Mat2a (S-adenosylmethionine synthase isoform type-2), Rattus norvegicus [P18298]

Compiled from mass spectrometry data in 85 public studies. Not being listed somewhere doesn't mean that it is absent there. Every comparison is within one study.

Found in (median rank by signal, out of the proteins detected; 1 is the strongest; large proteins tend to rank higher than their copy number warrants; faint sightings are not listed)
- prostate  rank 170 of 3900 (1 study)
- heart primordium  rank 290 of 7200 (1 study)
- primitive heart tube  rank 460 of 7100 (1 study)
- thymus  rank 460 of 3800 (1 study)
- INS-1 cells  rank 540 of 5000 (1 study)
- spleen  rank 400 of 2600 (1 study)
- Sertoli cells  rank 520 of 4400 (1 study)
- NR8383 macrophages  rank 310 of 1300 (1 study)
- PC12 cells  rank 520 of 3600 (3 studies, 320 to 1200)
- INS-1E cells  rank 970 of 10000 (1 study)
- oligodendrocyte precursor cells  rank 600 of 3400 (1 study)
- INS-1 832/13 cells  rank 590 of 3200 (1 study)
- kidney  rank 660 of 4000 (6 studies, 250 to 1200)
- C6 cells  rank 380 of 1300 (1 study)
- NR8383 cells  rank 650 of 3700 (2 studies, 340 to 960)
- nucleus accumbens  rank 840 of 5900 (2 studies, 810 to 880)
- cultured neuronal cells  rank 920 of 6300 (1 study)
- astrocytes  rank 720 of 3700 (1 study)
- cortical neurons  rank 730 of 3300 (2 studies, 560 to 890)
- spinal cord  rank 970 of 5500 (4 studies, 400 to 1500)
- RCS cells  rank 760 of 3400 (1 study)
- heart ventricle  rank 610 of 2100 (1 study)
- ependymal cells  rank 470 of 1100 (1 study)
- urine  rank 610 of 1900 (1 study)
- cardiomyocytes  rank 690 of 2200 (2 studies, 390 to 1000)
- spermatocytes  rank 1000 of 4300 (1 study)
- medial prefrontal cortex  rank 1100 of 4500 (1 study)
- spermatids  rank 1100 of 4200 (1 study)
- right atrium  rank 1300 of 5700 (1 study)
- hippocampus  rank 1200 of 4600 (8 studies, middle half 920 to 1400)
- left ventricle  rank 1300 of 5400 (1 study)
- colon  rank 740 of 1800 (1 study)
- left atrium  rank 1300 of 5600 (1 study)
- skin  rank 490 of 780 (1 study)
- bone marrow mesenchymal stromal cells  rank 1500 of 7300 (1 study)
- cardiac fibroblasts  rank 940 of 2800 (1 study)
- testis  rank 970 of 3000 (4 studies, 350 to 1500)
- frontal cortex  rank 1400 of 5800 (2 studies, 1200 to 1500)
- kidney tubules  rank 1400 of 5900 (1 study)
- ovary  rank 880 of 2400 (1 study)
- right ventricle  rank 1300 of 5300 (1 study)
- lateral septum  rank 1100 of 3800 (1 study)
- medial amygdala  rank 1200 of 4500 (1 study)
- lung  rank 1300 of 5100 (3 studies, 480 to 1700)
- skeletal muscle  rank 950 of 2600 (2 studies, 600 to 1300)
- bronchoalveolar lavage fluid  rank 640 of 1100 (1 study)
- R28 cells  rank 1400 of 4200 (1 study)
- neurointermediate lobe of pituitary  rank 1800 of 7400 (2 studies, 1200 to 2400)
- trigeminal ganglion  rank 1500 of 4800 (1 study)
- cerebral cortex  rank 1400 of 3900 (1 study)
- brain  rank 1300 of 3000 (8 studies, middle half 1100 to 1400)
- spinal dorsal horn  rank 980 of 1700 (1 study)
- liver  rank 1500 of 3600 (8 studies, middle half 540 to 2200)
- neocortex  rank 1400 of 3300 (1 study)
- heart left ventricle  rank 1400 of 3300 (3 studies, 1400 to 2000)
- cardiomyocyte-neuron co-culture  rank 1300 of 2500 (1 study)
- submandibular gland  rank 1800 of 4700 (1 study)
- heart  rank 1800 of 4200 (9 studies, middle half 1200 to 2000)
- glomerulus  rank 2400 of 6200 (1 study)
- cerebellar white matter  rank 2300 of 4900 (1 study)
- cerebellum molecular layer  rank 2400 of 5100 (1 study)
- atrial cardiomyocytes  rank 2200 of 4400 (1 study)

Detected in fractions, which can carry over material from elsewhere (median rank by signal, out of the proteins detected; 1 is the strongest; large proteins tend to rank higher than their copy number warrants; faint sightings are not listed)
- INS-1E cells, cytoplasm  rank 480 of 6800 (1 study)
- PC12 cells, culture medium  rank 420 of 1900 (1 study)
- frontal cortex, synaptosomes  rank 1900 of 6700 (1 study)

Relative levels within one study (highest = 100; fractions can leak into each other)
- kidney 100, testis 53, brain 43, spleen 41, down to heart 24
- kidney 100, testis 48, lung 29, skeletal muscle 28
- liver 100, kidney 16, testis 13, brain 10
- fractions of INS-1E cells: cytoplasm 100, whole 33, nucleus 2, membranes 1

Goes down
- rat RCS chondrosarcoma cells; Torin1 vs untreated, wild type: 1.7× (n=4)
- rat RCS chondrosarcoma cells; Torin1 vs untreated, Fam134a knockout: 1.8× (n=4)
- rat RCS chondrosarcoma cells; Torin1 vs untreated, Fam134a/b/c triple knockout: 2× (n=4)
- rat RCS chondrosarcoma cells; Torin1 vs untreated, Tex264 knockout: 1.6× (n=4)

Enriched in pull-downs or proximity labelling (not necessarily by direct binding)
- anti-AKAP2 immunoprecipitations from primary rat cardiac fibroblasts; AKAP2 immunoprecipitation vs control IgG: quantified only in AKAP2 IP (n=3)

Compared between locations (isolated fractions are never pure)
- Rattus norvegicus; brain vs liver: 6.9× lower (n=3)
- femoral bone tissue of rats; defect callus with scaffold vs contralateral bone, diabetic rats, 21 days: 1.3× lower (n=4)
- Rattus norvegicus INS-1E cells; cytoplasm vs total lysate: 2.2× higher (n=3)
- Rattus norvegicus INS-1E cells; membrane fraction vs total lysate: 37× lower (n=3)
- Rattus norvegicus INS-1E cells; nucleus vs total lysate: 19× lower (n=3)
- Rattus norvegicus; kidney vs lung: 3.1× higher (n=8, technical repeats)
- Rattus norvegicus; kidney vs liver: 4.8× lower (n=3)
- Rattus norvegicus; tubules vs glomeruli, after ex vivo perifusion: 3.2× higher (n=3)
- Rattus norvegicus; lung vs kidney: 3.7× lower (n=4)
- Rattus norvegicus; leg muscle vs kidney: 3.2× lower (n=4)
- Rattus norvegicus; testis vs liver, both fresh frozen: 3.1× higher (n=4)
- Rattus norvegicus; testis vs kidney: 2× lower (n=4)
- Rattus norvegicus; testis vs liver: 5.7× lower (n=3)